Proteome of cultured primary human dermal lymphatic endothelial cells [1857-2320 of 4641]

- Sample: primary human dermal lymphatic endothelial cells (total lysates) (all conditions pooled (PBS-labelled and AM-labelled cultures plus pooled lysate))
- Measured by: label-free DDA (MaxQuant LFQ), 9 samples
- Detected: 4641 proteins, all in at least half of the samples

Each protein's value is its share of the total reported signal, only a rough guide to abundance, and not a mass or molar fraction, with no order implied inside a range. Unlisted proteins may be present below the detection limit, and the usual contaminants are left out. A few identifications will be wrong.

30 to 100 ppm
gene_name,description
AASDHPPT,L-aminoadipate-semialdehyde dehydrogenase-phosphopantetheinyl transferase
ABHD10,"Palmitoyl-protein thioesterase ABHD10, mitochondrial"
ABHD14B,Putative protein-lysine deacylase ABHD14B
ACAA1,"3-ketoacyl-CoA thiolase, peroxisomal"
ACTR10,Actin-related protein 10
ADI1,Acireductone dioxygenase
ANO10,Anoctamin-10
AP2S1,AP-2 complex subunit sigma
AP3S1,AP-3 complex subunit sigma-1
ARFGAP1,ADP-ribosylation factor GTPase-activating protein 1
ARL8B,ADP-ribosylation factor-like protein 8B
ARSA,Arylsulfatase A
ASCC2,Activating signal cointegrator 1 complex subunit 2
ATOX1,Copper transport protein ATOX1
ATP6V1G1,V-type proton ATPase subunit G 1
ATXN2,Ataxin-2
BICD2,Protein bicaudal D homolog 2
BPNT2,"Golgi-resident adenosine 3',5'-bisphosphate 3'-phosphatase"
CARM1,Histone-arginine methyltransferase CARM1
CASP3,Caspase-3
CCDC124,Coiled-coil domain-containing protein 124
CD99,CD99 antigen
CERS2,Ceramide synthase 2
CHMP1B,Charged multivesicular body protein 1b
CHMP4A,Charged multivesicular body protein 4A
CLPX,"ATP-dependent clpX-like chaperone, mitochondrial"
CLU,Clusterin
CNRIP1,CB1 cannabinoid receptor-interacting protein 1
COG4,Conserved oligomeric Golgi complex subunit 4
COPS7A,COP9 signalosome complex subunit 7a
COPS7B,COP9 signalosome complex subunit 7b
CPNE1,Copine-1
CTSL,Procathepsin L
CUL4A,Cullin-4A
CYP20A1,Cytochrome P450 20A1
DAPK3,Death-associated protein kinase 3
DCTD,Deoxycytidylate deaminase
DCXR,L-xylulose reductase
DHCR7,7-dehydrocholesterol reductase
DHFR,Dihydrofolate reductase
DNAJB1,DnaJ homolog subfamily B member 1
DNAJC5,DnaJ homolog subfamily C member 5
DNMT1,DNA (cytosine-5)-methyltransferase 1
DNPH1,5-hydroxymethyl-dUMP N-hydrolase
DOCK4,Dedicator of cytokinesis protein 4
DPM1,Dolichol-phosphate mannosyltransferase subunit 1
DPP4,Dipeptidyl peptidase 4
DPP7,Dipeptidyl peptidase 2
DPP9,Dipeptidyl peptidase 9
DRG2,Developmentally-regulated GTP-binding protein 2
DYNLRB1,Dynein light chain roadblock-type 1
DYNLT1,Dynein light chain Tctex-type 1
ECHDC1,Ethylmalonyl-CoA decarboxylase
ECI1,"Enoyl-CoA delta isomerase 1, mitochondrial"
EFL1,Elongation factor-like GTPase 1
EMC2,ER membrane protein complex subunit 2
EMILIN1,EMILIN-1
EML3,Echinoderm microtubule-associated protein-like 3
ENOPH1,Enolase-phosphatase E1
ENSA,Alpha-endosulfine
ETHE1,"Persulfide dioxygenase ETHE1, mitochondrial"
EXOC1,Exocyst complex component 1
FAF2,FAS-associated factor 2
FAM114A2,Protein FAM114A2
FAM50A,Protein FAM50A
FHIP2A,FHF complex subunit HOOK interacting protein 2A
FKBP2,Peptidyl-prolyl cis-trans isomerase FKBP2
FKBP8,Peptidyl-prolyl cis-trans isomerase FKBP8
FMNL3,Formin-like protein 3
GADD45GIP1,Large ribosomal subunit protein mL64
GALNT1,Polypeptide N-acetylgalactosaminyltransferase 1
GALNT7,N-acetylgalactosaminyltransferase 7
GBP2,Guanylate-binding protein 2
GCLM,Glutamate--cysteine ligase regulatory subunit
GGCT,Gamma-glutamylcyclotransferase
GIGYF2,GRB10-interacting GYF protein 2
GIT2,ARF GTPase-activating protein GIT2
GMFB,Glia maturation factor beta
GMPPB,Mannose-1-phosphate guanylyltransferase catalytic subunit beta
GNL1,Guanine nucleotide-binding protein-like 1
GPX8,Probable glutathione peroxidase 8
GRN,Progranulin
GSDMD,Gasdermin-D
GSDME,Gasdermin-E
HBS1L,HBS1-like protein
HCCS,Holocytochrome c-type synthase
HERC4,Probable E3 ubiquitin-protein ligase HERC4
HMGN1,Non-histone chromosomal protein HMG-14
HNRNPH2,Heterogeneous nuclear ribonucleoprotein H2
HNRNPLL,Heterogeneous nuclear ribonucleoprotein L-like
IDH3G,"Isocitrate dehydrogenase [NAD] subunit gamma, mitochondrial"
IGF2BP3,Insulin-like growth factor 2 mRNA-binding protein 3
IGF2R,Cation-independent mannose-6-phosphate receptor
IMPDH1,Inosine-5'-monophosphate dehydrogenase 1
IRGQ,Immunity-related GTPase family Q protein
ISG15,Ubiquitin-like protein ISG15
ISYNA1,Inositol-3-phosphate synthase 1
ITPA,Inosine triphosphate pyrophosphatase
JAK1,Tyrosine-protein kinase JAK1
KDELR2,ER lumen protein-retaining receptor 2
KPNA6,Importin subunit alpha-7
KYAT3,Kynurenine--oxoglutarate transaminase 3
LEMD2,LEM domain-containing protein 2
LSM12,Protein LSM12
LSM2,U6 snRNA-associated Sm-like protein LSm2
LSM8,U6 snRNA-associated Sm-like protein LSm8
LYPLA1,Acyl-protein thioesterase 1
MAP7D1,MAP7 domain-containing protein 1
MBNL1,Muscleblind-like protein 1
MBOAT7,Membrane-bound acylglycerophosphatidylinositol O-acyltransferase MBOAT7
ME1,NADP-dependent malic enzyme
MGAT1,"Alpha-1,3-mannosyl-glycoprotein 2-beta-N-acetylglucosaminyltransferase"
MGLL,Monoglyceride lipase
MGP,Matrix Gla protein
MICALL1,MICAL-like protein 1
MLEC,Malectin
MOV10,Helicase MOV-10
MRPL11,Large ribosomal subunit protein uL11m
MRPL15,Large ribosomal subunit protein uL15m
MRPL19,Large ribosomal subunit protein bL19m
MRPL37,Large ribosomal subunit protein mL37
MRPL38,Large ribosomal subunit protein mL38
MRPL39,Large ribosomal subunit protein mL39
MRPL47,Large ribosomal subunit protein uL29m
MRPS18B,Small ribosomal subunit protein mS40
MRPS22,Small ribosomal subunit protein mS22
MRPS27,Small ribosomal subunit protein mS27
MRPS9,Small ribosomal subunit protein uS9m
MTX1,Metaxin-1
MYCBP,c-Myc-binding protein
NAE1,NEDD8-activating enzyme E1 regulatory subunit
NAPG,Gamma-soluble NSF attachment protein
NAXE,NAD(P)H-hydrate epimerase
NDRG3,Protein NDRG3
NDUFB4,NADH dehydrogenase [ubiquinone] 1 beta subcomplex subunit 4
NDUFB9,NADH dehydrogenase [ubiquinone] 1 beta subcomplex subunit 9
NEK7,Serine/threonine-protein kinase Nek7
NEK9,Serine/threonine-protein kinase Nek9
NOLC1,Nucleolar and coiled-body phosphoprotein 1
NOP2,28S rRNA (cytosine(4447)-C(5))-methyltransferase
NOSIP,Nitric oxide synthase-interacting protein
NPC1,NPC intracellular cholesterol transporter 1
NUDCD1,NudC domain-containing protein 1
NUMB,Protein numb homolog
NUP88,Nuclear pore complex protein Nup88
NXF1,Nuclear RNA export factor 1
PCYOX1,Prenylcysteine oxidase 1
PDE12,"2',5'-phosphodiesterase 12"
PDLIM3,PDZ and LIM domain protein 3
PDP1,"[Pyruvate dehydrogenase [acetyl-transferring]]-phosphatase 1, mitochondrial"
PDXDC1,Pyridoxal-dependent decarboxylase domain-containing protein 1
PGP,Glycerol-3-phosphate phosphatase
PLCD1,"1-phosphatidylinositol 4,5-bisphosphate phosphodiesterase delta-1"
PLD3,5'-3' exonuclease PLD3
PLEKHO2,Pleckstrin homology domain-containing family O member 2
PLXNA2,Plexin-A2
PMVK,Phosphomevalonate kinase
POLR1C,DNA-directed RNA polymerases I and III subunit RPAC1
POLR2C,DNA-directed RNA polymerase II subunit RPB3
PPIH,Peptidyl-prolyl cis-trans isomerase H
PPME1,Protein phosphatase methylesterase 1
PPP1CC,Serine/threonine-protein phosphatase PP1-gamma catalytic subunit
PRKRA,Interferon-inducible double-stranded RNA-dependent protein kinase activator A
PRPF3,U4/U6 small nuclear ribonucleoprotein Prp3
PRPF31,U4/U6 small nuclear ribonucleoprotein Prp31
PSMD9,26S proteasome non-ATPase regulatory subunit 9
PSMF1,Proteasome inhibitor PI31 subunit
PTCD3,Small ribosomal subunit protein mS39
PTMS,Parathymosin
PTRH2,"Peptidyl-tRNA hydrolase 2, mitochondrial"
RAB11FIP5,Rab11 family-interacting protein 5
RAB5A,Ras-related protein Rab-5A
RAB5B,Ras-related protein Rab-5B
RAB8B,Ras-related protein Rab-8B
RABEP2,Rab GTPase-binding effector protein 2
RAE1,mRNA export factor RAE1
RANBP3,Ran-binding protein 3
RAPH1,Ras-associated and pleckstrin homology domains-containing protein 1
RBBP7,Histone-binding protein RBBP7
RBM10,RNA-binding protein 10
RDH11,Retinol dehydrogenase 11
RHEB,GTP-binding protein Rheb
RIPOR1,Rho family-interacting cell polarization regulator 1
RPL37A,Large ribosomal subunit protein eL43
RPRD1B,Regulation of nuclear pre-mRNA domain-containing protein 1B
RPS6KA3,Ribosomal protein S6 kinase alpha-3
RTTN,Rotatin
RUFY1,RUN and FYVE domain-containing protein 1
S100A9,Protein S100-A9
SAP18,Histone deacetylase complex subunit SAP18
SCAMP1,Secretory carrier-associated membrane protein 1
SCCPDH,Saccharopine dehydrogenase-like oxidoreductase
SCRIB,Protein scribble homolog
SCYL1,N-terminal kinase-like protein
SDF2L1,Stromal cell-derived factor 2-like protein 1
SEC23B,Protein transport protein Sec23B
SEC24A,Protein transport protein Sec24A
SEPHS1,"Selenide, water dikinase 1"
SETD3,Actin-histidine N-methyltransferase
SKIC2,Superkiller complex protein 2
SLC39A7,Zinc transporter SLC39A7
SNRPD1,Small nuclear ribonucleoprotein Sm D1
SNX5,Sorting nexin-5
SNX9,Sorting nexin-9
SORBS3,Vinexin
SPARC,SPARC
SPTBN2,"Spectrin beta chain, non-erythrocytic 2"
SRI,Sorcin
STIM1,Stromal interaction molecule 1
STUB1,E3 ubiquitin-protein ligase CHIP
STX4,Syntaxin-4
STX7,Syntaxin-7
STXBP2,Syntaxin-binding protein 2
STXBP3,Syntaxin-binding protein 3
SULT1A4/SULT1A3,Sulfotransferase 1A4
SULT1B1,Sulfotransferase 1B1
SUMF2,Inactive C-alpha-formylglycine-generating enzyme 2
TACC1,Transforming acidic coiled-coil-containing protein 1
TANC1,Protein TANC1
TAOK3,Serine/threonine-protein kinase TAO3
TAP1,Antigen peptide transporter 1
TBC1D13,TBC1 domain family member 13
TBC1D4,TBC1 domain family member 4
TBC1D9B,TBC1 domain family member 9B
TBCC,Tubulin-specific chaperone C
TBCE,Tubulin-specific chaperone E
TIE1,Tyrosine-protein kinase receptor Tie-1
TM9SF2,Transmembrane 9 superfamily member 2
TM9SF4,Transmembrane 9 superfamily member 4
TMCO1,Calcium load-activated calcium channel
TMED7,Transmembrane emp24 domain-containing protein 7
TMEM120A,Transmembrane protein 120A
TNFAIP8L3,Tumor necrosis factor alpha-induced protein 8-like protein 3
TOR1A,Torsin-1A
TRIP13,Pachytene checkpoint protein 2 homolog
TRIR,Telomerase RNA component interacting RNase
TRMT112,Multifunctional methyltransferase subunit TRM112-like protein
TSNAX,Translin-associated protein X
TTC9C,Tetratricopeptide repeat protein 9C
UBE2E1,Ubiquitin-conjugating enzyme E2 E1
UBE3C,Ubiquitin-protein ligase E3C
USP25,Ubiquitin carboxyl-terminal hydrolase 25
USP39,Ubiquitin carboxyl-terminal hydrolase 39
VPS18,Vacuolar protein sorting-associated protein 18 homolog
VTA1,Vacuolar protein sorting-associated protein VTA1 homolog
WNK1,Serine/threonine-protein kinase WNK1
XIRP2,Xin actin-binding repeat-containing protein 2
XPO7,Exportin-7
YARS2,"Tyrosine--tRNA ligase, mitochondrial"
YES1,Tyrosine-protein kinase Yes
YTHDC2,3'-5' RNA helicase YTHDC2
ZNF326,DBIRD complex subunit ZNF326
ZW10,Centromere/kinetochore protein zw10 homolog

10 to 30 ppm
gene,description
ABCC1,Multidrug resistance-associated protein 1
ABCD3,ATP-binding cassette sub-family D member 3
ACSS2,"Acetyl-coenzyme A synthetase, cytoplasmic"
ACYP1,Acylphosphatase-1
ADGRL4,Adhesion G protein-coupled receptor L4
ADPGK,ADP-dependent glucokinase
AKT1,RAC-alpha serine/threonine-protein kinase
ALAD,Delta-aminolevulinic acid dehydratase
ANO6,Anoctamin-6
APOL3,Apolipoprotein L3
ARHGAP31,Rho GTPase-activating protein 31
ARHGEF10,Rho guanine nucleotide exchange factor 10
ARL2,ADP-ribosylation factor-like protein 2
ASAP1,"Arf-GAP with SH3 domain, ANK repeat and PH domain-containing protein 1"
ASMTL,Probable bifunctional dTTP/UTP pyrophosphatase/methyltransferase protein
ATP13A1,Endoplasmic reticulum transmembrane helix translocase
ATP6V1D,V-type proton ATPase subunit D
BGN,Biglycan
BIRC6,Dual E2 ubiquitin-conjugating enzyme/E3 ubiquitin-protein ligase BIRC6
BMX,Cytoplasmic tyrosine-protein kinase BMX
BOP1,Ribosome biogenesis protein BOP1
BPNT1,"3'(2'),5'-bisphosphate nucleotidase 1"
BYSL,Bystin
CAMK2D,Calcium/calmodulin-dependent protein kinase type II subunit delta
CASP4,Caspase-4
CBR3,Carbonyl reductase [NADPH] 3
CBX5,Chromobox protein homolog 5
CCDC93,Coiled-coil domain-containing protein 93
CDK11A/CDK11B,Cyclin-dependent kinase 11A
CDS2,Phosphatidate cytidylyltransferase 2
CHD1L,Chromodomain-helicase-DNA-binding protein 1-like
CHMP3,Charged multivesicular body protein 3
CHMP5,Charged multivesicular body protein 5
CHTOP,Chromatin target of PRMT1 protein
CLDN5,Claudin-5
CLPB,Mitochondrial disaggregase
CMAS,N-acylneuraminate cytidylyltransferase
CTNNBL1,Beta-catenin-like protein 1
DAP,Death-associated protein 1
DBI,Acyl-CoA-binding protein
DCPS,m7GpppX diphosphatase
DDI2,Protein DDI1 homolog 2
DFFA,DNA fragmentation factor subunit alpha
DHX36,ATP-dependent DNA/RNA helicase DHX36
DIS3,Exosome complex exonuclease RRP44
DNPEP,Aspartyl aminopeptidase
DR1,Protein Dr1
DUSP3,Dual specificity protein phosphatase 3
EIF2B2,Translation initiation factor eIF2B subunit beta
EIF2B3,Translation initiation factor eIF2B subunit gamma
EIF2B5,Translation initiation factor eIF2B subunit epsilon
EIF4G3,Eukaryotic translation initiation factor 4 gamma 3
ELAPOR2,Endosome/lysosome-associated apoptosis and autophagy regulator family member 2
ELMO2,Engulfment and cell motility protein 2
ELP1,Elongator complex protein 1
EMCN,Endomucin
EPN1,Epsin-1
EXOSC10,Exosome complex component 10
FAF1,FAS-associated factor 1
FAM118B,Protein FAM118B
FLOT1,Flotillin-1
FLT4,Vascular endothelial growth factor receptor 3
GHITM,Growth hormone-inducible transmembrane protein
GIMAP7,GTPase IMAP family member 7
GJA1,Gap junction alpha-1 protein
GMPR2,GMP reductase 2
GNA13,Guanine nucleotide-binding protein subunit alpha-13
GNB1,Guanine nucleotide-binding protein G(I)/G(S)/G(T) subunit beta-1
GOLIM4,Golgi integral membrane protein 4
GOLPH3L,Golgi phosphoprotein 3-like
GRIPAP1,GRIP1-associated protein 1
GRSF1,G-rich sequence factor 1
GSTT2B/GSTT2,Glutathione S-transferase theta-2B
GTF2F2,General transcription factor IIF subunit 2
H2AC21,Histone H2A type 2-B
H6PD,GDH/6PGL endoplasmic bifunctional protein
HAGH,"Hydroxyacylglutathione hydrolase, mitochondrial"
HDHD5,Haloacid dehalogenase-like hydrolase domain-containing 5
HEBP2,Heme-binding protein 2
HECTD3,E3 ubiquitin-protein ligase HECTD3
HIP1,Huntingtin-interacting protein 1
HSDL2,Hydroxysteroid dehydrogenase-like protein 2
IGBP1,Immunoglobulin-binding protein 1
IK,Protein Red
IKBKG,NF-kappa-B essential modulator
ILKAP,Integrin-linked kinase-associated serine/threonine phosphatase 2C
INPP1,Inositol polyphosphate 1-phosphatase
IREB2,Iron-responsive element-binding protein 2
ITPRID2,Protein ITPRID2
JCAD,Junctional cadherin 5-associated protein
KIF1C,Kinesin-like protein KIF1C
LIMCH1,LIM and calponin homology domains 1
LIMS4/LIMS3/LIMS1,LIM and senescent cell antigen-like-containing domain protein 4
LRCH3,DISP complex protein LRCH3
LRPAP1,Alpha-2-macroglobulin receptor-associated protein
LRRC8A,Volume-regulated anion channel subunit LRRC8A
LXN,Latexin
MAN1B1,"Endoplasmic reticulum mannosyl-oligosaccharide 1,2-alpha-mannosidase"
MCCC2,"Methylcrotonoyl-CoA carboxylase beta chain, mitochondrial"
MEAK7,MTOR-associated protein MEAK7
MEMO1,Protein MEMO1
MMP14,Matrix metalloproteinase-14
MPDU1,Mannose-P-dolichol utilization defect 1 protein
MRPL41,Large ribosomal subunit protein mL41
MRPL45,Large ribosomal subunit protein mL45
MRPS31,Small ribosomal subunit protein mS31
MRPS35,Small ribosomal subunit protein mS35
MSRA,Mitochondrial peptide methionine sulfoxide reductase
MTCH1,Mitochondrial carrier homolog 1
MVD,Diphosphomevalonate decarboxylase
NAPRT,Nicotinate phosphoribosyltransferase
NDUFAF2,NADH dehydrogenase [ubiquinone] 1 alpha subcomplex assembly factor 2
NDUFS5,NADH dehydrogenase [ubiquinone] iron-sulfur protein 5
NEMF,Ribosome quality control complex subunit NEMF
NFIB,Nuclear factor 1 B-type
NFS1,Cysteine desulfurase
NIPSNAP1,Protein NipSnap homolog 1
NIPSNAP2,Protein NipSnap homolog 2
NIT2,Omega-amidase NIT2
NPC2,NPC intracellular cholesterol transporter 2
NPTN,Neuroplastin
NUFIP2,FMR1-interacting protein NUFIP2
NUTF2,Nuclear transport factor 2
OGA,Protein O-GlcNAcase
OSBPL3,Oxysterol-binding protein-related protein 3
P3H3,Prolyl 3-hydroxylase 3
PACS1,Phosphofurin acidic cluster sorting protein 1
PAFAH1B3,Platelet-activating factor acetylhydrolase IB subunit alpha1
PANK4,4'-phosphopantetheine phosphatase
PARP10,Protein mono-ADP-ribosyltransferase PARP10
PCDH1,Protocadherin-1
PDCL3,Phosducin-like protein 3
PDPR,"Pyruvate dehydrogenase phosphatase regulatory subunit, mitochondrial"
PDXK,Pyridoxal kinase
PHLDB2,Pleckstrin homology-like domain family B member 2
PIK3C2A,Phosphatidylinositol 4-phosphate 3-kinase C2 domain-containing subunit alpha
PIN4,Peptidyl-prolyl cis-trans isomerase NIMA-interacting 4
PPCS,Phosphopantothenate--cysteine ligase
PPIF,"Peptidyl-prolyl cis-trans isomerase F, mitochondrial"
PPIL1,Peptidyl-prolyl cis-trans isomerase-like 1
PPP1R12C,Protein phosphatase 1 regulatory subunit 12C
PPP1R8,Nuclear inhibitor of protein phosphatase 1
PPP2R1B,Serine/threonine-protein phosphatase 2A 65 kDa regulatory subunit A beta isoform
PPP2R5E,Serine/threonine-protein phosphatase 2A 56 kDa regulatory subunit epsilon isoform
PPP6C,Serine/threonine-protein phosphatase 6 catalytic subunit
PPP6R3,Serine/threonine-protein phosphatase 6 regulatory subunit 3
PRKAA1,5'-AMP-activated protein kinase catalytic subunit alpha-1
PRNP,Major prion protein
PRPF4,U4/U6 small nuclear ribonucleoprotein Prp4
PRR14L,Protein PRR14L
PSME4,Proteasome activator complex subunit 4
PURA,Transcriptional activator protein Pur-alpha
PWP1,Periodic tryptophan protein 1 homolog
PYM1,Partner of Y14 and mago
QDPR,Dihydropteridine reductase
RAB21,Ras-related protein Rab-21
RAB3B,Ras-related protein Rab-3B
RAB3GAP1,Rab3 GTPase-activating protein catalytic subunit
RABGGTA,Geranylgeranyl transferase type-2 subunit alpha
RAP2B,Ras-related protein Rap-2b
RIPK1,Receptor-interacting serine/threonine-protein kinase 1
SAMM50,Sorting and assembly machinery component 50 homolog
SARS2,"Serine--tRNA ligase, mitochondrial"
SCYL2,SCY1-like protein 2
SEC24B,Protein transport protein Sec24B
SEPTIN8,Septin-8
SH3GLB2,Endophilin-B2
SLC29A1,Equilibrative nucleoside transporter 1
SMTN,Smoothelin
SMU1,WD40 repeat-containing protein SMU1
SNAP29,Synaptosomal-associated protein 29
SNRPC,U1 small nuclear ribonucleoprotein C
SPTLC2,Serine palmitoyltransferase 2
SRGAP2/SRGAP2B,SLIT-ROBO Rho GTPase-activating protein 2
SRSF10/SRSF12,Serine/arginine-rich splicing factor 10
SRSF11,Serine/arginine-rich splicing factor 11
STING1,Stimulator of interferon genes protein
SUGP2,SURP and G-patch domain-containing protein 2
SYMPK,Symplekin
TBC1D5,TBC1 domain family member 5
TBK1,Serine/threonine-protein kinase TBK1
TCAF2,TRPM8 channel-associated factor 2
TECR,Very-long-chain enoyl-CoA reductase
TEK,Angiopoietin-1 receptor
TGFB1I1,Transforming growth factor beta-1-induced transcript 1 protein
THYN1,Thymocyte nuclear protein 1
TIMM13,Mitochondrial import inner membrane translocase subunit Tim13
TMEM165,Putative divalent cation/proton antiporter TMEM165
TMEM33,Transmembrane protein 33
TNPO3,Transportin-3
TOLLIP,Toll-interacting protein
TOM1,Target of Myb1 membrane trafficking protein
TOMM22,Mitochondrial import receptor subunit TOM22 homolog
TRIM16,Tripartite motif-containing protein 16
TRIP11,Thyroid receptor-interacting protein 11
TSPAN15,Tetraspanin-15
TXNDC9,Thioredoxin domain-containing protein 9
TYMS,Thymidylate synthase
UBAP2,Ubiquitin-associated protein 2
UBE2O,(E3-independent) E2 ubiquitin-conjugating enzyme
UBE2Z,Ubiquitin-conjugating enzyme E2 Z
UCHL3,Ubiquitin carboxyl-terminal hydrolase isozyme L3
UFM1,Ubiquitin-fold modifier 1
USP4,Ubiquitin carboxyl-terminal hydrolase 4
VPS4A,Vacuolar protein sorting-associated protein 4A
WASH3P/WASH2P/WASHC1,Putative WAS protein family homolog 3
WBP11,WW domain-binding protein 11
WDR44,WD repeat-containing protein 44
XPO4,Exportin-4
YIF1A,Protein YIF1A
YIF1B,Protein YIF1B